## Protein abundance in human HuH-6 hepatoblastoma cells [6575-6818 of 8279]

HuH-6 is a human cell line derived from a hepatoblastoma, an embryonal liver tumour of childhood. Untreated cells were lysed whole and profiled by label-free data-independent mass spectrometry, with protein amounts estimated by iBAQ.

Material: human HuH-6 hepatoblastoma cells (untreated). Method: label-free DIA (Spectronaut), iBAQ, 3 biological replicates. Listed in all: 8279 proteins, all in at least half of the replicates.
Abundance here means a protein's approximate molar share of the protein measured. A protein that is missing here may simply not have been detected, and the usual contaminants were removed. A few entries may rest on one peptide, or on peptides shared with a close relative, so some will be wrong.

6575. SLFN11 Schlafen family member 11 [Q7Z7L1]	1.4 ppm, detected in 2 of 3
6576. ZNF703 Zinc finger protein 703 [Q9H7S9]	1.4 ppm
6577. USP32 Ubiquitin carboxyl-terminal hydrolase 32 [Q8NFA0]	1.4 ppm
6578. ARL6 ADP-ribosylation factor-like protein 6 [Q9H0F7]	1.4 ppm
6579. TSC1 Hamartin [Q92574]	1.4 ppm
6580. MBP Myelin basic protein [P02686]	1.4 ppm
6581. BIRC2 Baculoviral IAP repeat-containing protein 2 [Q13490]	1.4 ppm
6582. CNOT6L CCR4-NOT transcription complex subunit 6-like [Q96LI5]	1.4 ppm
6583. VAMP5 Vesicle-associated membrane protein 5 [O95183]	1.4 ppm, detected in 2 of 3
6584. CRTC2 CREB-regulated transcription coactivator 2 [Q53ET0]	1.4 ppm
6585. GALNT3 Polypeptide N-acetylgalactosaminyltransferase 3 [Q14435]	1.4 ppm
6586. NCOA2 Nuclear receptor coactivator 2 [Q15596]	1.4 ppm
6587. TNK1 Non-receptor tyrosine-protein kinase TNK1 [Q13470]	1.4 ppm
6588. MBLAC2 Acyl-coenzyme A thioesterase MBLAC2 [Q68D91]	1.4 ppm
6589. MCRS1 Microspherule protein 1 [Q96EZ8]	1.4 ppm
6590. EXT1 Exostosin-1 [Q16394]	1.4 ppm
6591. ACVR1 Activin receptor type-1 [Q04771]	1.4 ppm
6592. ZNF609 Zinc finger protein 609 [O15014]	1.4 ppm
6593. MTIF3 Translation initiation factor IF-3, mitochondrial [Q9H2K0]	1.4 ppm
6594. DOCK1 Dedicator of cytokinesis protein 1 [Q14185]	1.4 ppm
6595. RNF4 E3 ubiquitin-protein ligase RNF4 [P78317]	1.4 ppm
6596. MROH1 Maestro heat-like repeat-containing protein family member 1 [Q8NDA8]	1.4 ppm
6597. FAM168A Protein FAM168A [Q92567]	1.4 ppm
6598. SAMD4A Protein Smaug homolog 1 [Q9UPU9]	1.4 ppm
6599. ZNF362 Zinc finger protein 362 [Q5T0B9]	1.4 ppm
6600. RC3H1 Roquin-1 [Q5TC82]	1.4 ppm
6601. TSPAN15 Tetraspanin-15 [O95858]	1.4 ppm
6602. GCNT3 Beta-1,3-galactosyl-O-glycosyl-glycoprotein beta-1,6-N-acetylglucosaminyltransferase 3 [O95395]	1.4 ppm
6603. CENPK Centromere protein K [Q9BS16]	1.4 ppm
6604. NAT8 N-acetyltransferase 8 [Q9UHE5]	1.4 ppm
6605. PROS1 Vitamin K-dependent protein S [P07225]	1.4 ppm
6606. FBXO38 F-box only protein 38 [Q6PIJ6]	1.4 ppm
6607. HDAC4 Histone deacetylase 4 [P56524]	1.4 ppm
6608. CENPT Centromere protein T [Q96BT3]	1.4 ppm
6609. ARHGEF40 Rho guanine nucleotide exchange factor 40 [Q8TER5]	1.4 ppm
6610. MAD2L1BP MAD2L1-binding protein [Q15013]	1.4 ppm
6611. PWWP2A PWWP domain-containing protein 2A [Q96N64]	1.4 ppm
6612. COL6A3 Collagen alpha-3(VI) chain [P12111]	1.4 ppm
6613. SLIT3 Slit homolog 3 protein [O75094]	1.4 ppm
6614. KDM1B Lysine-specific histone demethylase 2 [Q8NB78]	1.4 ppm
6615. JADE1 Protein Jade-1 [Q6IE81]	1.4 ppm
6616. NRGN Neurogranin [Q92686]	1.4 ppm
6617. PYGM Glycogen phosphorylase, muscle form [P11217]	1.4 ppm
6618. CCDC186 Coiled-coil domain-containing protein 186 [Q7Z3E2]	1.4 ppm
6619. TTC14 Tetratricopeptide repeat protein 14 [Q96N46]	1.4 ppm
6620. ANKRD30B Ankyrin repeat domain-containing protein 30B [Q9BXX2]	1.4 ppm
6621. SIMC1 SUMO-interacting motif-containing protein 1 [Q8NDZ2]	1.4 ppm
6622. HCFC2 Host cell factor 2 [Q9Y5Z7]	1.4 ppm
6623. RS1 Retinoschisin [O15537]	1.4 ppm
6624. TBC1D22B TBC1 domain family member 22B [Q9NU19]	1.4 ppm
6625. ACSF3 Malonate--CoA ligase ACSF3, mitochondrial [Q4G176]	1.4 ppm
6626. NDST1 Bifunctional heparan sulfate N-deacetylase/N-sulfotransferase 1 [P52848]	1.3 ppm
6627. UQCC6 Ubiquinol-cytochrome c reductase complex assembly factor 6 [Q69YU5]	1.3 ppm
6628. BLTP3A Bridge-like lipid transfer protein family member 3A [Q6BDS2]	1.3 ppm
6629. ACTMAP Actin maturation protease [Q5BKX5]	1.3 ppm
6630. ITGB2 Integrin beta-2 [P05107]	1.3 ppm
6631. N4BP1 NEDD4-binding protein 1 [O75113]	1.3 ppm
6632. WEE1 Wee1-like protein kinase [P30291]	1.3 ppm
6633. BLTP3B Bridge-like lipid transfer protein family member 3B [A0JNW5]	1.3 ppm
6634. MED12 Mediator of RNA polymerase II transcription subunit 12 [Q93074]	1.3 ppm
6635. ATP2B2 Plasma membrane calcium-transporting ATPase 2 [Q01814]	1.3 ppm
6636. MCUR1 Mitochondrial calcium uniporter regulator 1 [Q96AQ8]	1.3 ppm
6637. LCMT2 tRNA wybutosine-synthesizing protein 4 [O60294]	1.3 ppm
6638. PNKD Probable thioesterase PNKD [Q8N490]	1.3 ppm
6639. NUFIP1 FMR1-interacting protein NUFIP1 [Q9UHK0]	1.3 ppm
6640. DCAF5 DDB1- and CUL4-associated factor 5 [Q96JK2]	1.3 ppm
6641. HSP90AB2P Putative heat shock protein HSP 90-beta 2 [Q58FF8]	1.3 ppm
6642. CEBPZOS Protein CEBPZOS [A8MTT3]	1.3 ppm
6643. METTL21A Protein N-lysine methyltransferase METTL21A [Q8WXB1]	1.3 ppm
6644. KMT2B Histone-lysine N-methyltransferase 2B [Q9UMN6]	1.3 ppm
6645. SEMA4B Semaphorin-4B [Q9NPR2]	1.3 ppm
6646. MEN1 Menin [O00255]	1.3 ppm
6647. TRIM44 Tripartite motif-containing protein 44 [Q96DX7]	1.3 ppm
6648. TBC1D2B TBC1 domain family member 2B [Q9UPU7]	1.3 ppm
6649. ABCA1 Phospholipid-transporting ATPase ABCA1 [O95477]	1.3 ppm
6650. MMRN2 Multimerin-2 [Q9H8L6]	1.3 ppm, detected in 2 of 3
6651. C3orf38 Uncharacterized protein C3orf38 [Q5JPI3]	1.3 ppm
6652. ZFC3H1 Zinc finger C3H1 domain-containing protein [O60293]	1.3 ppm
6653. IRF9 Interferon regulatory factor 9 [Q00978]	1.3 ppm
6654. ALG8 Dolichyl pyrophosphate Glc1Man9GlcNAc2 alpha-1,3-glucosyltransferase [Q9BVK2]	1.3 ppm
6655. CCM2 Cerebral cavernous malformations 2 protein [Q9BSQ5]	1.3 ppm
6656. TMEM260 Protein O-mannosyl-transferase TMEM260 [Q9NX78]	1.3 ppm
6657. ATG2A Autophagy-related protein 2 homolog A [Q2TAZ0]	1.3 ppm
6658. AP4E1 AP-4 complex subunit epsilon-1 [Q9UPM8]	1.3 ppm
6659. INTS2 Integrator complex subunit 2 [Q9H0H0]	1.3 ppm
6660. CDKN1B Cyclin-dependent kinase inhibitor 1B [P46527]	1.3 ppm
6661. CCDC127 Coiled-coil domain-containing protein 127 [Q96BQ5]	1.3 ppm
6662. MED23 Mediator of RNA polymerase II transcription subunit 23 [Q9ULK4]	1.3 ppm
6663. EFR3B Protein EFR3 homolog B [Q9Y2G0]	1.3 ppm
6664. ARVCF Splicing regulator ARVCF [O00192]	1.3 ppm
6665. RRN3 RNA polymerase I-specific transcription initiation factor RRN3 [Q9NYV6]	1.3 ppm
6666. GZF1 GDNF-inducible zinc finger protein 1 [Q9H116]	1.3 ppm
6667. JMY Junction-mediating and -regulatory protein [Q8N9B5]	1.3 ppm
6668. CBLB E3 ubiquitin-protein ligase CBL-B [Q13191]	1.3 ppm
6669. FUOM Fucose mutarotase [A2VDF0]	1.3 ppm
6670. OLFML3 Olfactomedin-like protein 3 [Q9NRN5]	1.3 ppm
6671. PKMYT1 Membrane-associated tyrosine- and threonine-specific cdc2-inhibitory kinase [Q99640]	1.3 ppm
6672. MTFR2 Mitochondrial fission regulator 2 [Q6P444]	1.3 ppm
6673. SH3PXD2A SH3 and PX domain-containing protein 2A [Q5TCZ1]	1.3 ppm
6674. BTN2A1 Butyrophilin subfamily 2 member A1 [Q7KYR7]	1.3 ppm
6675. TTC7A Tetratricopeptide repeat protein 7A [Q9ULT0]	1.3 ppm
6676. AKAP11 A-kinase anchor protein 11 [Q9UKA4]	1.3 ppm
6677. S100PBP S100P-binding protein [Q96BU1]	1.3 ppm
6678. COP1 E3 ubiquitin-protein ligase COP1 [Q8NHY2]	1.3 ppm
6679. KIF7 Kinesin-like protein KIF7 [Q2M1P5]	1.3 ppm
6680. MEX3D RNA-binding protein MEX3D [Q86XN8]	1.3 ppm
6681. CLMP CXADR-like membrane protein [Q9H6B4]	1.3 ppm
6682. SLC25A29 Mitochondrial basic amino acids transporter [Q8N8R3]	1.3 ppm
6683. PRR36 Proline-rich protein 36 [Q9H6K5]	1.3 ppm
6684. KDM4B Lysine-specific demethylase 4B [O94953]	1.3 ppm
6685. ARID5B AT-rich interactive domain-containing protein 5B [Q14865]	1.3 ppm
6686. ZMYND11 Zinc finger MYND domain-containing protein 11 [Q15326]	1.3 ppm
6687. CLN3 Battenin [Q13286]	1.3 ppm
6688. FOXA3 Hepatocyte nuclear factor 3-gamma [P55318]	1.3 ppm, detected in 2 of 3
6689. EPHB1 Ephrin type-B receptor 1 [P54762]	1.3 ppm
6690. PIK3R2 Phosphatidylinositol 3-kinase regulatory subunit beta [O00459]	1.3 ppm
6691. PUM2 Pumilio homolog 2 [Q8TB72]	1.3 ppm
6692. NAV3 Neuron navigator 3 [Q8IVL0]	1.3 ppm
6693. TIMP3 Metalloproteinase inhibitor 3 [P35625]	1.3 ppm
6694. POLE DNA polymerase epsilon catalytic subunit A [Q07864]	1.3 ppm
6695. POF1B Protein POF1B [Q8WVV4]	1.3 ppm
6696. NF1 Neurofibromin [P21359]	1.3 ppm
6697. SMAD5 Mothers against decapentaplegic homolog 5 [Q99717]	1.3 ppm
6698. SMPDL3A Cyclic GMP-AMP phosphodiesterase SMPDL3A [Q92484]	1.3 ppm
6699. RECQL5 ATP-dependent DNA helicase Q5 [O94762]	1.2 ppm
6700. DNAJC30 DnaJ homolog subfamily C member 30, mitochondrial [Q96LL9]	1.2 ppm
6701. ISCA2 Iron-sulfur cluster assembly 2 homolog, mitochondrial [Q86U28]	1.2 ppm
6702. APAF1 Apoptotic protease-activating factor 1 [O14727]	1.2 ppm
6703. RB1CC1 RB1-inducible coiled-coil protein 1 [Q8TDY2]	1.2 ppm
6704. XRCC3 DNA repair protein XRCC3 [O43542]	1.2 ppm
6705. MTO1 5-taurinomethyluridine-[tRNA] synthase subunit MTO1, mitochondrial [Q9Y2Z2]	1.2 ppm
6706. STXBP5 Syntaxin-binding protein 5 [Q5T5C0]	1.2 ppm
6707. ZNF732 Zinc finger protein 732 [B4DXR9]	1.2 ppm
6708. ATP13A3 Polyamine-transporting ATPase 13A3 [Q9H7F0]	1.2 ppm
6709. R3HCC1 R3H and coiled-coil domain-containing protein 1 [Q9Y3T6]	1.2 ppm
6710. HOMER3 Homer protein homolog 3 [Q9NSC5]	1.2 ppm
6711. CRACR2A EF-hand calcium-binding domain-containing protein 4B [Q9BSW2]	1.2 ppm
6712. MCM8 DNA helicase MCM8 [Q9UJA3]	1.2 ppm
6713. ALG13 UDP-N-acetylglucosamine transferase subunit ALG13 [Q9NP73]	1.2 ppm
6714. AFM Afamin [P43652]	1.2 ppm
6715. RANGRF Ran guanine nucleotide release factor [Q9HD47]	1.2 ppm
6716. NCOA6 Nuclear receptor coactivator 6 [Q14686]	1.2 ppm
6717. NUS1 Dehydrodolichyl diphosphate synthase complex subunit NUS1 [Q96E22]	1.2 ppm
6718. ZSCAN18 Zinc finger and SCAN domain-containing protein 18 [Q8TBC5]	1.2 ppm
6719. ING1 Inhibitor of growth protein 1 [Q9UK53]	1.2 ppm
6720. CCSER1 Serine-rich coiled-coil domain-containing protein 1 [Q9C0I3]	1.2 ppm
6721. SLC35F2 Solute carrier family 35 member F2 [Q8IXU6]	1.2 ppm
6722. BANP Protein BANP [Q8N9N5]	1.2 ppm
6723. FAM193A Protein FAM193A [P78312]	1.2 ppm
6724. ST3GAL4 CMP-N-acetylneuraminate-beta-galactosamide-alpha-2,3-sialyltransferase 4 [Q11206]	1.2 ppm, detected in 2 of 3
6725. ETNK1 Ethanolamine kinase 1 [Q9HBU6]	1.2 ppm
6726. SCYL3 Protein-associating with the carboxyl-terminal domain of ezrin [Q8IZE3]	1.2 ppm
6727. PHF2 Lysine-specific demethylase PHF2 [O75151]	1.2 ppm
6728. FOXP4 Forkhead box protein P4 [Q8IVH2]	1.2 ppm
6729. ZNF93 Zinc finger protein 93 [P35789]	1.2 ppm
6730. KIF16B Kinesin-like protein KIF16B [Q96L93]	1.2 ppm
6731. RAB2B Ras-related protein Rab-2B [Q8WUD1]	1.2 ppm
6732. ARHGAP26 Rho GTPase-activating protein 26 [Q9UNA1]	1.2 ppm
6733. FAM8A1 Protein FAM8A1 [Q9UBU6]	1.2 ppm
6734. SCOC Short coiled-coil protein [Q9UIL1]	1.2 ppm
6735. TTC39C Tetratricopeptide repeat protein 39C [Q8N584]	1.2 ppm
6736. LRRC14 Leucine-rich repeat-containing protein 14 [Q15048]	1.2 ppm
6737. NEO1 Neogenin [Q92859]	1.2 ppm
6738. CEMIP Cell migration-inducing and hyaluronan-binding protein [Q8WUJ3]	1.2 ppm
6739. UNC93B1 Protein unc-93 homolog B1 [Q9H1C4]	1.2 ppm
6740. RBM41 RNA-binding protein 41 [Q96IZ5]	1.2 ppm
6741. ASB1 Ankyrin repeat and SOCS box protein 1 [Q9Y576]	1.2 ppm
6742. F2RL1 Proteinase-activated receptor 2 [P55085]	1.2 ppm
6743. NOSTRIN Nostrin [Q8IVI9]	1.2 ppm
6744. NKIRAS1 NF-kappa-B inhibitor-interacting Ras-like protein 1 [Q9NYS0]	1.2 ppm
6745. ZC2HC1A Zinc finger C2HC domain-containing protein 1A [Q96GY0]	1.2 ppm
6746. IDNK Probable gluconokinase [Q5T6J7]	1.2 ppm
6747. RAD9A Cell cycle checkpoint control protein RAD9A [Q99638]	1.2 ppm
6748. SLC43A1 Large neutral amino acids transporter small subunit 3 [O75387]	1.2 ppm
6749. RNF185 E3 ubiquitin-protein ligase RNF185 [Q96GF1]	1.2 ppm
6750. FCRLB Fc receptor-like B [Q6BAA4]	1.2 ppm, detected in 2 of 3
6751. KDM2B Lysine-specific demethylase 2B [Q8NHM5]	1.2 ppm
6752. PIAS1 E3 SUMO-protein ligase PIAS1 [O75925]	1.2 ppm
6753. ERN1 Serine/threonine-protein kinase/endoribonuclease IRE1 [O75460]	1.2 ppm
6754. TFPT TCF3 fusion partner [P0C1Z6]	1.2 ppm
6755. LIN37 Protein lin-37 homolog [Q96GY3]	1.2 ppm, detected in 2 of 3
6756. DIP2A Disco-interacting protein 2 homolog A [Q14689]	1.2 ppm
6757. PIAS2 E3 SUMO-protein ligase PIAS2 [O75928]	1.2 ppm
6758. XPR1 Solute carrier family 53 member 1 [Q9UBH6]	1.2 ppm
6759. GAL3ST2 Galactose-3-O-sulfotransferase 2 [Q9H3Q3]	1.2 ppm
6760. ARMCX1 Armadillo repeat-containing X-linked protein 1 [Q9P291]	1.2 ppm
6761. TK2 Thymidine kinase 2, mitochondrial [O00142]	1.2 ppm
6762. KAZN Kazrin [Q674X7]	1.2 ppm
6763. NOTCH2 Neurogenic locus notch homolog protein 2 [Q04721]	1.2 ppm
6764. QSER1 Glutamine and serine-rich protein 1 [Q2KHR3]	1.2 ppm
6765. NME2P1 Putative nucleoside diphosphate kinase [O60361]	1.2 ppm
6766. TMEM50B Transmembrane protein 50B [P56557]	1.2 ppm
6767. CFI Complement factor I [P05156]	1.2 ppm
6768. CEP250 Centrosome-associated protein CEP250 [Q9BV73]	1.2 ppm
6769. DAAM1 Disheveled-associated activator of morphogenesis 1 [Q9Y4D1]	1.2 ppm
6770. KIAA1191 Putative monooxygenase p33MONOX [Q96A73]	1.2 ppm
6771. MYLK Myosin light chain kinase, smooth muscle [Q15746]	1.2 ppm
6772. ZNF512B Zinc finger protein 512B [Q96KM6]	1.2 ppm
6773. GSTCD Glutathione S-transferase C-terminal domain-containing protein [Q8NEC7]	1.2 ppm
6774. RSBN1L Lysine-specific demethylase RSBN1L [Q6PCB5]	1.2 ppm
6775. DYNLT2B Dynein light chain Tctex-type protein 2B [Q8WW35]	1.2 ppm
6776. ARHGEF28 Rho guanine nucleotide exchange factor 28 [Q8N1W1]	1.2 ppm
6777. PENK Proenkephalin-A [P01210]	1.1 ppm
6778. ATR Serine/threonine-protein kinase ATR [Q13535]	1.1 ppm
6779. SLC25A17 Peroxisomal membrane protein PMP34 [O43808]	1.1 ppm
6780. POGK Pogo transposable element with KRAB domain [Q9P215]	1.1 ppm
6781. CEP76 Centrosomal protein of 76 kDa [Q8TAP6]	1.1 ppm
6782. NBEAL2 Neurobeachin-like protein 2 [Q6ZNJ1]	1.1 ppm
6783. TMEM63B Mechanosensitive cation channel TMEM63B [Q5T3F8]	1.1 ppm
6784. PTOV1 Prostate tumor-overexpressed gene 1 protein [Q86YD1]	1.1 ppm
6785. SLC15A4 Solute carrier family 15 member 4 [Q8N697]	1.1 ppm
6786. C8orf34 Uncharacterized protein C8orf34 [Q49A92]	1.1 ppm
6787. PLEKHM2 Pleckstrin homology domain-containing family M member 2 [Q8IWE5]	1.1 ppm
6788. PDSS1 All trans-polyprenyl-diphosphate synthase PDSS1 [Q5T2R2]	1.1 ppm
6789. WWP2 NEDD4-like E3 ubiquitin-protein ligase WWP2 [O00308]	1.1 ppm
6790. ATF2 Cyclic AMP-dependent transcription factor ATF-2 [P15336]	1.1 ppm
6791. RETREG2 Reticulophagy regulator 2 [Q8NC44]	1.1 ppm
6792. EXTL3 Exostosin-like 3 [O43909]	1.1 ppm
6793. ZNF280C Zinc finger protein 280C [Q8ND82]	1.1 ppm
6794. TTC9 Tetratricopeptide repeat protein 9A [Q92623]	1.1 ppm
6795. PYROXD2 Pyridine nucleotide-disulfide oxidoreductase domain-containing protein 2 [Q8N2H3]	1.1 ppm
6796. SNAPC5 snRNA-activating protein complex subunit 5 [O75971]	1.1 ppm
6797. PRMT6 Protein arginine N-methyltransferase 6 [Q96LA8]	1.1 ppm
6798. CIBAR1 CBY1-interacting BAR domain-containing protein 1 [A1XBS5]	1.1 ppm
6799. ADCY3 Adenylate cyclase type 3 [O60266]	1.1 ppm
6800. MYO19 Unconventional myosin-XIX [Q96H55]	1.1 ppm
6801. FCSK L-fucose kinase [Q8N0W3]	1.1 ppm
6802. SMOX Spermine oxidase [Q9NWM0]	1.1 ppm
6803. CRCP DNA-directed RNA polymerase III subunit RPC9 [O75575]	1.1 ppm
6804. BRCA1 Breast cancer type 1 susceptibility protein [P38398]	1.1 ppm
6805. KMT2A Histone-lysine N-methyltransferase 2A [Q03164]	1.1 ppm
6806. SP6 Transcription factor Sp6 [Q3SY56]	1.1 ppm
6807. HEG1 Protein HEG homolog 1 [Q9ULI3]	1.1 ppm
6808. KDM5B Lysine-specific demethylase 5B [Q9UGL1]	1.1 ppm
6809. ADAM17 Disintegrin and metalloproteinase domain-containing protein 17 [P78536]	1.1 ppm
6810. ATRN Attractin [O75882]	1.1 ppm
6811. VCPKMT Protein N-lysine methyltransferase METTL21D [Q9H867]	1.1 ppm
6812. SLC2A4 Solute carrier family 2, facilitated glucose transporter member 4 [P14672]	1.1 ppm
6813. LNX1 E3 ubiquitin-protein ligase LNX [Q8TBB1]	1.1 ppm
6814. PRKY Putative serine/threonine-protein kinase PRKY [O43930]	1.1 ppm, detected in 2 of 3
6815. FAM83B Protein FAM83B [Q5T0W9]	1.1 ppm
6816. ADCY2 Adenylate cyclase type 2 [Q08462]	1.1 ppm, detected in 2 of 3
6817. TAF1C TATA box-binding protein-associated factor RNA polymerase I subunit C [Q15572]	1.1 ppm
6818. SIDT2 SID1 transmembrane family member 2 [Q8NBJ9]	1.1 ppm